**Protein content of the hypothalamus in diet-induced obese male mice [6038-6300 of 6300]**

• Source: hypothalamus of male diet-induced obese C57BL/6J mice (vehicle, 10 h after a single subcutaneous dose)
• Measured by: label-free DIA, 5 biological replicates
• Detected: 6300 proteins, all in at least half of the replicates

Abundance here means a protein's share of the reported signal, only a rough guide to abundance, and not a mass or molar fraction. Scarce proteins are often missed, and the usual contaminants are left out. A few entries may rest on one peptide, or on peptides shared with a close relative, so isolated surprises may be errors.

Dual specificity protein phosphatase 12 (Dusp12): 2.1 ppm; Diacylglycerol kinase eta (Dgkh): 2.1 ppm; Protein Ddx19b (Ddx19b): 2.1 ppm; Chromatin target of PRMT1 protein (Chtop): 2.1 ppm; Isoform of Q5SXC4, Protein Vezf1 (Vezf1): 2.1 ppm; DENN domain-containing protein 10 (Dennd10): 2.1 ppm; Disks large homolog 5 (Dlg5): 2.1 ppm; General transcription factor 3C polypeptide 1 (Gtf3c1): 2.1 ppm, found in 4 of 5; Isoform of Q64096, Guanine nucleotide exchange factor DBS (Mcf2l): 2.1 ppm; A-kinase anchor protein SPHKAP (Sphkap): 2.1 ppm; DNA-directed RNA polymerase (Polr3a): 2.1 ppm, found in 4 of 5; Histone-lysine N-methyltransferase NSD2 (Nsd2): 2.1 ppm; GATOR1 complex protein NPRL3 (Nprl3): 2.1 ppm; Leucine-rich repeat neuronal protein 1 (Lrrn1): 2.1 ppm.
C4b-binding protein (C4bpa): 2.1 ppm, found in 3 of 5; tRNA wybutosine-synthesizing protein 3 homolog (Tyw3): 2.1 ppm; Cholesterol transporter ABCA5 (Abca5): 2 ppm; Coiled-coil domain-containing protein 85B (Ccdc85b): 2 ppm; Replication termination factor 2 (Rtf2): 2 ppm; Zinc finger CCCH-type antiviral protein 1 (Zc3hav1): 2 ppm; Protein Scaf11 (Scaf11): 2 ppm; Plasma kallikrein (Klkb1): 2 ppm; Isoform of O88668, Cellular repressor of E1A-stimulated genes 1, isoform CRA_a (Creg1): 2 ppm; Interferon-induced, double-stranded RNA-activated protein kinase (Eif2ak2): 2 ppm; Atrophin-1 (Atn1): 2 ppm; Oligophrenin-1 (Ophn1): 2 ppm; Lysosomal Pro-X carboxypeptidase (Prcp): 2 ppm; AF4/FMR2 family member 4 (Aff4): 2 ppm.
Integrin beta-5 (Itgb5): 2 ppm; Ras-related protein Rab-36 (Rab36): 2 ppm; Multivesicular body subunit 12B (Mvb12b): 1.9 ppm; Isoform of A2A484, Protein Zmynd8 (Zmynd8): 1.9 ppm; Protein Slc4a1ap (Slc4a1ap): 1.9 ppm; Probable tRNA(His) guanylyltransferase (Thg1l): 1.9 ppm; Protein Armcx4 (Armcx4): 1.9 ppm; Ral guanine nucleotide dissociation stimulator-like 2 (Rgl2): 1.9 ppm; Focadhesin (Focad): 1.9 ppm; Serum amyloid A-2 protein (Saa2): 1.9 ppm; Choline dehydrogenase, mitochondrial (Chdh): 1.9 ppm; 2-hydroxyacyl-CoA lyase 2 (Ilvbl): 1.9 ppm, found in 4 of 5; Zinc finger protein 148 (Znf148): 1.9 ppm; Caveolin-2 (Cav2): 1.9 ppm.
Protein Ankfn1 (Ankfn1): 1.9 ppm; Thyroxine-binding globulin (Serpina7): 1.9 ppm, found in 4 of 5; Cerebral cavernous malformations protein 2 homolog (Ccm2): 1.9 ppm; Sterol regulatory element-binding protein cleavage-activating protein (Scap): 1.9 ppm; F-box/WD repeat-containing protein 1A (Btrc/Fbxw11): 1.9 ppm; Proton-associated sugar transporter A (Slc45a1): 1.9 ppm; SH3 and PX domain-containing protein 2B (Sh3pxd2b): 1.9 ppm, found in 4 of 5; Interferon-induced protein with tetratricopeptide repeats 3 (Ifit3): 1.9 ppm; Calmodulin-binding transcription activator 1 (Camta1): 1.9 ppm, found in 4 of 5; Bifunctional polynucleotide phosphatase/kinase (Pnkp): 1.9 ppm; Protein PET117 homolog, mitochondrial (Pet117): 1.9 ppm; TATA element modulatory factor (Tmf1): 1.9 ppm; CTTNBP2 N-terminal-like protein (Cttnbp2nl): 1.9 ppm; Periphilin-1 (Pphln1): 1.9 ppm.
Solute carrier family 53 member 1 (Xpr1): 1.9 ppm; Radial spoke head protein 4 homolog A (Rsph4a): 1.9 ppm; Activating signal cointegrator 1 complex subunit 2 (Ascc2): 1.9 ppm; Microtubule-associated serine/threonine-protein kinase 4 (Mast4): 1.9 ppm; Cytochrome c oxidase assembly factor 5 (Coa5): 1.8 ppm; Potassium voltage-gated channel subfamily A member 5 (Kcna5): 1.8 ppm; Fibroblast growth factor 14 (Fgf14): 1.8 ppm; Glucose-6-phosphatase 3 (G6pc3): 1.8 ppm, found in 4 of 5; Indolethylamine N-methyltransferase (Inmt): 1.8 ppm, found in 4 of 5; NHS-like protein 1 (Nhsl1): 1.8 ppm; Leucine-rich repeat-containing protein 58 (Lrrc58): 1.8 ppm, found in 4 of 5; Lipase maturation factor 2 (Lmf2): 1.8 ppm; Heme-binding protein 1 (Hebp1): 1.8 ppm; Bromodomain-containing protein 2 (Brd2): 1.8 ppm.
INSYN2B protein (Insyn2b): 1.8 ppm; E3 ubiquitin-protein ligase RING1 (Ring1): 1.8 ppm, found in 4 of 5; Cysteine protease ATG4B (Atg4b): 1.7 ppm; Zinc finger FYVE domain-containing protein 21 (Zfyve21): 1.7 ppm; RAC-beta serine/threonine-protein kinase (Akt2): 1.7 ppm; Importin-8 (Ipo8): 1.7 ppm; Voltage-gated inwardly rectifying potassium channel KCNH7 (Kcnh7): 1.7 ppm; Laminin subunit gamma-3 (Lamc3): 1.7 ppm; Transmembrane protein 278 (Tmem278): 1.7 ppm; Wings apart-like protein homolog (Wapl): 1.7 ppm; Protocadherin-8 (Pcdh8): 1.7 ppm; Protein Akap6 (Akap6): 1.7 ppm; Probable E3 ubiquitin-protein ligase MID2 (Mid2): 1.7 ppm; E3 ubiquitin-protein ligase TRIM33 (Trim33): 1.7 ppm.
Serine/threonine-protein phosphatase 6 regulatory ankyrin repeat subunit B (Ankrd44): 1.7 ppm; Capping protein, Arp2/3 and myosin-I linker protein 3 (Carmil3): 1.7 ppm; TRAF3-interacting protein 1 (Traf3ip1): 1.7 ppm; Complement component C9 (C9): 1.7 ppm; Bifunctional UDP-N-acetylglucosamine 2-epimerase/N-acetylmannosamine kinase (Gne): 1.6 ppm; Zinc finger CCHC-type and RNA-binding motif-containing protein 1 (Zcrb1): 1.6 ppm; Dyslexia-associated protein KIAA0319-like protein (Kiaa0319l): 1.6 ppm, found in 4 of 5; Transcription factor RFX3 (Rfx3): 1.6 ppm; Midkine (Mdk): 1.6 ppm, found in 3 of 5; Isoform of A2ANF5, Protein Tmem29 (Tmem29): 1.6 ppm, found in 4 of 5; Exonuclease 3'-5' domain-containing protein 2 (Exd2): 1.6 ppm; Kallikrein 1-related peptidase-like b4 (Klk1b4): 1.6 ppm; Multiple epidermal growth factor-like domains protein 6 (Megf6): 1.6 ppm, found in 3 of 5; Nucleoporin NUP188 (Nup188): 1.6 ppm.
CCN family member 3 (Ccn3): 1.6 ppm, found in 4 of 5; Adenine nucleotide translocase lysine N-methyltransferase (Antkmt): 1.6 ppm, found in 3 of 5; Rho guanine nucleotide exchange factor TIAM2 (Tiam2): 1.6 ppm; Pleckstrin homology domain-containing family F member 1 (Plekhf1): 1.6 ppm; Small ribosomal subunit protein uS9m (Mrps9): 1.5 ppm, found in 4 of 5; ER lumen protein-retaining receptor 2 (Kdelr2): 1.5 ppm, found in 4 of 5; Centrin-3 (Cetn3): 1.5 ppm, found in 3 of 5; Echinoderm microtubule-associated protein-like 6 (Eml6): 1.5 ppm; E3 ubiquitin-protein ligase HERC2 (Herc2): 1.5 ppm; E3 ubiquitin-protein ligase ZNRF2 (Znrf2): 1.5 ppm; Casein kinase I isoform gamma-3 (Csnk1g3): 1.5 ppm, found in 4 of 5; Neuralized-like protein 4 (Neurl4): 1.5 ppm; Adenylate cyclase type 7 (Adcy7): 1.5 ppm; Sodium/potassium-transporting ATPase subunit alpha-4 (Atp1a4): 1.5 ppm.
E3 ubiquitin-protein ligase SH3RF1 (Sh3rf1): 1.5 ppm, found in 4 of 5; Synaptopodin-2 (Synpo2): 1.5 ppm; Neuferricin (Cyb5d2): 1.5 ppm; Tyrosine-protein kinase ABL1 (Abl1): 1.5 ppm; tRNA wybutosine-synthesizing protein 5 (Tyw5): 1.5 ppm, found in 4 of 5; Splicing factor 3B subunit 4 (Sf3b4): 1.5 ppm; Phosphatase and actin regulator 3 (Phactr3): 1.5 ppm, found in 4 of 5; Death-associated protein kinase 1 (Dapk1): 1.5 ppm; Chromodomain-helicase-DNA-binding protein 5 (Chd5): 1.5 ppm; WD repeat and FYVE domain-containing protein 1 (Wdfy1): 1.5 ppm; Uricase (Uox): 1.5 ppm, found in 3 of 5; Immunoglobulin superfamily containing leucine-rich repeat protein (Islr): 1.5 ppm; Dedicator of cytokinesis protein 8 (Dock8): 1.5 ppm; Cleavage stimulation factor subunit 2 tau variant (Cstf2t): 1.4 ppm, found in 4 of 5.
CCR4-NOT transcription complex subunit 11 (Cnot11): 1.4 ppm; E2 ubiquitin-conjugating enzyme (Cdc34-ps): 1.4 ppm, found in 4 of 5; Homogentisate 1,2-dioxygenase (Hgd): 1.4 ppm, found in 4 of 5; DEP domain-containing mTOR-interacting protein (Deptor): 1.4 ppm; Mitogen-activated protein kinase kinase kinase 13 (Map3k13): 1.4 ppm, found in 4 of 5; Interleukin-1 receptor-associated kinase 1 (Irak1): 1.4 ppm; Krev interaction trapped protein 1 (Krit1): 1.4 ppm, found in 4 of 5; Beta-1,4-galactosyltransferase 4 (B4galt4): 1.4 ppm; Reticulon-4 receptor-like 1 (Rtn4rl1): 1.4 ppm; XK-related protein 7 (Xkr7): 1.4 ppm; Pleckstrin homology domain-containing family M member 2 (Plekhm2): 1.3 ppm; Ubiquitin carboxyl-terminal hydrolase 46 (Usp46): 1.3 ppm; Biglycan (Bgn): 1.3 ppm, found in 3 of 5; Bone morphogenetic protein receptor type-1A (Bmpr1a): 1.3 ppm, found in 4 of 5.
Chromobox protein homolog 1 (Cbx1): 1.3 ppm, found in 4 of 5; Mediator of RNA polymerase II transcription subunit 23 (Med23): 1.3 ppm; Disabled homolog 1 (Dab1): 1.3 ppm, found in 4 of 5; Zinc finger protein ZFP2 (Zfp2): 1.3 ppm; Methionine aminopeptidase 1D, mitochondrial (Metap1d): 1.3 ppm; Latent-transforming growth factor beta-binding protein 4 (Ltbp4): 1.3 ppm; Bifunctional apoptosis regulator (Bfar): 1.3 ppm; Integrator complex subunit 4 (Ints4): 1.3 ppm; E3 ubiquitin-protein ligase MARCHF6 (Marchf6): 1.3 ppm; Immunoglobulin kappa variable 5-48 (Igkv5-48): 1.3 ppm, found in 3 of 5; Prostaglandin reductase 1 (Ptgr1): 1.3 ppm; Coiled-coil domain-containing protein 33 (Ccdc33): 1.3 ppm; Protein OS-9 (Os9): 1.3 ppm, found in 4 of 5; AFG1-like ATPase (Afg1l): 1.2 ppm.
Protein unc-119 homolog B (Unc119b): 1.2 ppm; Y-box-binding protein 3 (Ybx3): 1.2 ppm; Cyclin-dependent kinase 4 inhibitor D (Cdkn2d): 1.2 ppm; Semaphorin-6D (Sema6d): 1.2 ppm, found in 4 of 5; Biotinidase (Btd): 1.2 ppm; EGF-containing fibulin-like extracellular matrix protein 1 (Efemp1): 1.2 ppm, found in 4 of 5; E3 ubiquitin-protein ligase parkin (Prkn): 1.2 ppm, found in 3 of 5; Arginine/serine-rich protein PNISR (Pnisr): 1.2 ppm; Protein C-mannosyl-transferase DPY19L3 (Dpy19l3): 1.2 ppm; E1A-binding protein p400 (Ep400): 1.1 ppm; BTB/POZ domain-containing protein KCTD5 (Kctd5): 1.1 ppm; Mortality factor 4-like protein 2 (Morf4l2): 1.1 ppm; Zinc finger FYVE domain-containing protein (Zfyve9): 1.1 ppm, found in 3 of 5; Alpha-1-antitrypsin 1-5 (Serpina1e): 1.1 ppm, found in 3 of 5.
Uncharacterized aarF domain-containing protein kinase 5 (Adck5): 1.1 ppm, found in 4 of 5; Non-histone chromosomal protein HMG-14 (Hmgn1): 1.1 ppm; Single-pass membrane and coiled-coil domain-containing protein 3 (Smco3): 1.1 ppm; Palmitoyltransferase ZDHHC9 (Zdhhc9): 1.1 ppm; Protein unc-45 homolog A (Unc45a): 1.1 ppm, found in 3 of 5; Tyrosine-protein phosphatase non-receptor type 12 (Ptpn12): 1.1 ppm; Uncharacterized protein C15orf61 homolog (Q0VG49): 1.1 ppm; Protein BANP (Banp): 1.1 ppm; LisH domain-containing protein ARMC9 (Armc9): 1 ppm, found in 3 of 5; Carboxypeptidase B2 (Cpb2): 1 ppm; Immunoglobulin kappa chain variable 12-41 (Igkv12-41): 1 ppm, found in 4 of 5; Essential MCU regulator, mitochondrial (Smdt1): 1 ppm, found in 4 of 5; Homeobox protein PKNOX2 (Pknox2): 1 ppm, found in 4 of 5; Histone acetyltransferase KAT7 (Kat7): 1 ppm.
CD63 antigen (Cd63): 1 ppm, found in 4 of 5; FERM and PDZ domain-containing protein 1 (Frmpd1): 1 ppm, found in 4 of 5; Isoform of A0A0A6YXW6, Protein Igha (Igha): 0.99 ppm; Sprouty-related, EVH1 domain-containing protein 3 (Spred3): 0.99 ppm; Integrator complex assembly factor WDR73 (Wdr73): 0.98 ppm, found in 4 of 5; Pre-mRNA-processing factor 40 homolog B (Prpf40b): 0.97 ppm; Integrator complex subunit 10 (Ints10): 0.96 ppm; Protein-tyrosine sulfotransferase 1 (Tpst1): 0.96 ppm, found in 3 of 5; Succinate dehydrogenase assembly factor 4, mitochondrial (Sdhaf4): 0.95 ppm, found in 3 of 5; Leukemia inhibitory factor receptor (Lifr): 0.94 ppm; HEAT repeat containing 1 (Heatr1): 0.94 ppm; RNA binding protein fox-1 homolog 3 (Rbfox3): 0.91 ppm, found in 3 of 5; Nucleotide triphosphate diphosphatase NUDT15 (Nudt15): 0.91 ppm; Serum amyloid A-1 protein (Saa1): 0.9 ppm, found in 4 of 5.
Epidermal growth factor receptor kinase substrate 8-like protein 1 (Eps8l1): 0.9 ppm, found in 4 of 5; DNA mismatch repair protein Msh2 (Msh2): 0.9 ppm; Muscarinic acetylcholine receptor M2 (Chrm2): 0.9 ppm; Ly6/PLAUR domain-containing protein 6 (Lypd6): 0.89 ppm; Sodium- and chloride-dependent GABA transporter 2 (Slc6a13): 0.89 ppm, found in 3 of 5; Complement C1q tumor necrosis factor-related protein 5 (C1qtnf5): 0.89 ppm, found in 4 of 5; Disintegrin and metalloproteinase domain-containing protein 28 (Adam28): 0.89 ppm, found in 3 of 5; Transmembrane protein 117 (Tmem117): 0.88 ppm, found in 4 of 5; Serine/threonine-protein kinase 16 (Stk16): 0.87 ppm; V-type proton ATPase subunit e 2 (Atp6v0e2): 0.87 ppm; Lariat debranching enzyme (Dbr1): 0.85 ppm; Protein Mdn1 (Mdn1): 0.85 ppm; Solute carrier family 45 member 4 (Slc45a4): 0.85 ppm, found in 4 of 5; B-cell CLL/lymphoma 7 protein family member A (Bcl7a): 0.85 ppm, found in 4 of 5.
N(6)-adenosine-methyltransferase non-catalytic subunit METTL14 (Mettl14): 0.84 ppm; E3 ubiquitin ligase Rnf121 (Rnf121): 0.83 ppm; AP-4 complex subunit sigma-1 (Ap4s1): 0.83 ppm; Complement component C1q receptor (Cd93): 0.82 ppm; Protein ecdysoneless homolog (Ecd): 0.82 ppm; Pyroglutamyl-peptidase 1 (Pgpep1): 0.81 ppm, found in 3 of 5; Ribosomal oxygenase 1 (Riox1): 0.81 ppm, found in 3 of 5; Ribonuclease P protein subunit p25 (Rpp25): 0.81 ppm, found in 3 of 5; Monocarboxylate transporter 11 (Slc16a11): 0.8 ppm, found in 4 of 5; eIF5-mimic protein 1 (Bzw2): 0.79 ppm, found in 3 of 5; E3 ubiquitin-protein ligase TRIM41 (Trim41): 0.73 ppm, found in 3 of 5; Kallikrein 1-related peptidase b16 (Klk1b16): 0.72 ppm, found in 3 of 5; Plexin domain-containing protein 1 (Plxdc1): 0.71 ppm, found in 3 of 5; Zinc finger protein 22 (Znf22): 0.7 ppm, found in 4 of 5.
Disabled homolog 2 (Dab2): 0.69 ppm; Protein Ankhd1 (Ankhd1): 0.68 ppm, found in 4 of 5; Beta-crystallin B1 (Crybb1): 0.67 ppm, found in 3 of 5; Synaptotagmin-16 (Syt16): 0.67 ppm; Epsilon-sarcoglycan (Sgce): 0.64 ppm, found in 4 of 5; TBC1 domain family member 2B (Tbc1d2b): 0.63 ppm, found in 4 of 5; Paladin (Pald1): 0.63 ppm; Nuclear ubiquitous casein and cyclin-dependent kinase substrate 1 (Nucks1): 0.62 ppm; Zinc finger CCCH domain-containing protein 13 (Zc3h13): 0.62 ppm, found in 3 of 5; Translocator protein (Tspo): 0.6 ppm, found in 3 of 5; UPF0688 protein C1orf174 homolog (A430005L14Rik): 0.6 ppm, found in 3 of 5; Beta-1,3-galactosyltransferase 1 (B3galt1): 0.6 ppm, found in 4 of 5; Serine/threonine-protein kinase RIO3 (Riok3): 0.59 ppm, found in 3 of 5; Olfactomedin-like protein 3 (Olfml3): 0.58 ppm, found in 4 of 5.
Coagulation factor X (F10): 0.57 ppm, found in 3 of 5; Eukaryotic translation initiation factor 4E type 2 (Eif4e2): 0.57 ppm, found in 4 of 5; Chloride channel protein 2 (Clcn2): 0.56 ppm, found in 3 of 5; Nipped-B-like protein (Nipbl): 0.54 ppm; Transmembrane protein 132A (Tmem132a): 0.52 ppm, found in 4 of 5; Kallikrein 1-related peptidase b9 (Klk1b9): 0.51 ppm, found in 3 of 5; A-kinase anchor protein 8-like (Akap8l): 0.49 ppm, found in 3 of 5; Cysteine and glycine-rich protein 2 (Csrp2): 0.48 ppm; N(4)-(beta-N-acetylglucosaminyl)-L-asparaginase (Aga): 0.48 ppm, found in 4 of 5; Complexin-3 (Cplx3): 0.47 ppm, found in 3 of 5; RNA-binding protein 26 (Rbm26): 0.46 ppm, found in 4 of 5; Transmembrane emp24 domain-containing protein 3 (Tmed3): 0.43 ppm, found in 4 of 5; Na(+)/dicarboxylate cotransporter 3 (Slc13a3): 0.42 ppm, found in 3 of 5; Probable RNA-binding protein EIF1AD (Eif1ad): 0.42 ppm, found in 4 of 5.
Voltage-gated inwardly rectifying potassium channel KCNH2 (Kcnh2): 0.41 ppm, found in 3 of 5; Leucine-rich repeat and calponin homology domain-containing protein 2 (Lrch2): 0.41 ppm, found in 3 of 5; Progestin and adipoQ receptor family member 4 (Paqr4): 0.38 ppm, found in 4 of 5; Nucleosome assembly protein 1-like 2 (Nap1l2): 0.37 ppm, found in 4 of 5; Mitochondrial assembly of ribosomal large subunit protein 1 (Malsu1): 0.33 ppm; Pericentrin (Pcnt): 0.29 ppm, found in 3 of 5; PH-interacting protein (Phip): 0.28 ppm, found in 4 of 5; S-adenosylmethionine decarboxylase proenzyme 2 (Amd2/Amd1): 0.26 ppm, found in 3 of 5; Transcription factor Sp4 (Sp4): 0.25 ppm, found in 3 of 5; SLIT and NTRK-like protein 4 (Slitrk4): 0.17 ppm, found in 3 of 5; Small membrane A-kinase anchor protein (Q9CPS8): 0.11 ppm, found in 3 of 5.